**Gossypium hirsutum LOC107923127 Probable calcium-binding protein CML27**

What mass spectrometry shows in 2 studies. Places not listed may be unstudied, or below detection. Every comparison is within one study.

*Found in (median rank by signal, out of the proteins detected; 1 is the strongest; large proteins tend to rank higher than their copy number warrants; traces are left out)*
• mature pollen  rank 190 of 4400 (1 study)
• pollen  rank 370 of 810 (1 study)
• pollen, binucleate microspore stage  rank 1900 of 4500 (1 study)